Title: JmjC domain-containing protein (KDM3B), Gallus gallus

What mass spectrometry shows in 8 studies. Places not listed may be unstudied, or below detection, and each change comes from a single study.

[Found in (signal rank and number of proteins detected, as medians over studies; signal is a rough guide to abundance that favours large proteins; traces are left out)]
- bursa of Fabricius (Gallus gallus with Reticuloendotheliosis virus): no. 1000 of 5600 (1 study)
- midbrain: no. 1400 of 5800 (1 study)
- chondrogenic micromass culture: no. 1900 of 5900 (1 study)
- DT40 cells: no. 2000 of 5100 (2 studies, 1600 to 2300)
- brain: no. 3200 of 6300 (1 study)

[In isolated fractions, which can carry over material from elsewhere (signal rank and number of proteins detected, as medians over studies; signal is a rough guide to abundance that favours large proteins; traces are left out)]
- DT40 cells, chromatin: no. 1100 of 4200 (1 study)

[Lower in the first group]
- chondrogenic micromass cultures from chicken embryonic limb bud chondroprogenitor cells | day 15 vs day 1 of chondrogenic culture | 2.8x (n=3)
- chondrogenic micromass cultures from chicken embryonic limb bud chondroprogenitor cells | day 6 vs day 1 of chondrogenic culture | 1.9x (n=3)

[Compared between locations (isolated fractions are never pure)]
- Gallus gallus embryo cells | migrasomes (collagen) vs cell body | 1.4x lower (n=3)
- Gallus gallus embryo cells | migrasomes (trypsin) vs cell body | 1.4x lower (n=2)

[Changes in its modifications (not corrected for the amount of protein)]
- S1094 phosphorylation (A0A1D5NW35): chicken embryos (blastoderm) | diapause (cold storage at 16 °C for about a week) vs fresh | 1.3x lower (n=3)
- S1094 phosphorylation (A0A1D5NW35): chicken embryos (blastoderm) | 4 h incubation at 37.8 °C vs diapause | 1.6x higher (n=3)